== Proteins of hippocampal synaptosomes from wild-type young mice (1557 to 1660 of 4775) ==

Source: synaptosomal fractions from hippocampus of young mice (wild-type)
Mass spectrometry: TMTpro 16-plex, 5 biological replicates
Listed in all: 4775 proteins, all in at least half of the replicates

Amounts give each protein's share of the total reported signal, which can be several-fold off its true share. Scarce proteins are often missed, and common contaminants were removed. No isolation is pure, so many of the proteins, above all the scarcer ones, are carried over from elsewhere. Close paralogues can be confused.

1557. Hebp1; 0.013%
1558. Rab8b/Rab8a; 0.013%
1559. Mia2; 0.013%
1560. Rin1; 0.013%
1561. Eps15; 0.013%
1562. Rap1gap; 0.013%
1563. Snx30; 0.013%
1564. Psmd5; 0.013%
1565. Kcnq2; 0.013%
1566. Vac14; 0.013%
1567. Pak3; 0.013%
1568. Smap2; 0.013%
1569. Ppm1h; 0.012%
1570. Prmt8/Prmt1; 0.012%
1571. Tanc1; 0.012%
1572. Asah1; 0.012%
1573. Gnl1; 0.012%
1574. Cacnb4; 0.012%
1575. Ubxn6; 0.012%
1576. Igsf21; 0.012%
1577. Rabl6; 0.012%
1578. Tbc1d10b; 0.012%
1579. Camsap3; 0.012%
1580. Tenm1/Tenm4; 0.012%
1581. Gapvd1; 0.012%
1582. Hibadh; 0.012%
1583. Spg7; 0.012%
1584. Gart; 0.012%
1585. Lrrc4b; 0.012%
1586. Psmb3; 0.012%
1587. Pgbd5; 0.012%
1588. Sgtb; 0.012%
1589. Epha6/Epha4/Ephb2/…; 0.012%
1590. Ndufa3; 0.012%
1591. Llgl1; 0.012%
1592. Aldh9a1; 0.012%
1593. Tsfm; 0.012%
1594. Doc2a/Doc2b/Rph3a; 0.012%
1595. Atp5f1e; 0.012%
1596. Brsk2; 0.012%
1597. Nrp2; 0.012%
1598. Vps50; 0.012%
1599. Nap1l4; 0.012%
1600. Sgta; 0.012%
1601. Psmd4; 0.012%
1602. Ddx5; 0.012%
1603. Synrg; 0.012%
1604. Nedd4l; 0.012%
1605. Rgs14; 0.012%
1606. Smap1; 0.012%
1607. Dgke; 0.012%
1608. Preb; 0.012%
1609. Lrrtm1; 0.012%
1610. Clpb; 0.012%
1611. Rpl30; 0.012%
1612. Rpl37; 0.012%
1613. Atp9a; 0.012%
1614. Fam210a; 0.012%
1615. Hcn2; 0.012%
1616. Inpp4a; 0.012%
1617. Prps1; 0.012%
1618. Abce1; 0.012%
1619. Gstz1; 0.012%
1620. Dhrs4; 0.012%
1621. Ppp2r2c/Ppp2r2a; 0.012%
1622. Rims2/Rims1; 0.012%
1623. Agfg1; 0.012%
1624. Fkbp15; 0.012%
1625. Them6; 0.012%
1626. Plppr2; 0.012%
1627. Sdr39u1; 0.012%
1628. Rars2; 0.012%
1629. Rasgrf1; 0.012%
1630. Bckdha; 0.012%
1631. Get3; 0.012%
1632. Sorcs2; 0.012%
1633. Syt3; 0.012%
1634. Cmpk2; 0.012%
1635. Rpl18; 0.012%
1636. Rab31/Rab22a; 0.012%
1637. Ndufs8; 0.012%
1638. Cyld; 0.012%
1639. Endod1; 0.012%
1640. Hdac11; 0.012%
1641. Cox6c; 0.012%
1642. Bcat1; 0.012%
1643. Inf2; 0.012%
1644. Rab5b; 0.012%
1645. Gdpd1; 0.012%
1646. Ociad2; 0.012%
1647. Dgkz; 0.012%
1648. Creld1; 0.012%
1649. Lrp1b; 0.012%
1650. Arhgef9; 0.012%
1651. Matr3; 0.012%
1652. Pld3; 0.012%
1653. Strn3; 0.012%
1654. Dctn4; 0.012%
1655. Ube2v1; 0.012%
1656. Cpd/Cnp; 0.012%
1657. Stt3b; 0.012%
1658. Ppp2r2a; 0.012%
1659. Epb41; 0.012%
1660. Tmem11; 0.012%